# ogal – protein O-GlcNAcase, Danio rerio

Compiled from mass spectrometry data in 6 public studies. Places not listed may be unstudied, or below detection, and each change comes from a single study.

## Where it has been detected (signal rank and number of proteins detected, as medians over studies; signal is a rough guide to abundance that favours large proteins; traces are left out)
- gastrointestinal tract: no. 440 of 1700 (1 study)
- embryo: no. 1100 of 3800 (1 study)
- liver: no. 1800 of 5200 (1 study)
- sperm: no. 2000 of 4700 (1 study)
- PAC2 cells: no. 2900 of 6400 (1 study)
- larval trunk: no. 2900 of 5700 (1 study)

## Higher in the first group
- zebrafish PAC2 embryonic cell line cultured cells | day 14 (stationary phase) vs day 8 (exponential phase) | 1.7-fold (n=4)
- zebrafish PAC2 embryonic cell line cultured cells | day 28 (late stationary phase) vs day 4 (early exponential phase) | 1.7-fold (n=3)
- zebrafish PAC2 embryonic cell line cultured cells | day 18 (early stationary phase) vs day 7 (mid-exponential phase) | 2-fold (n=3)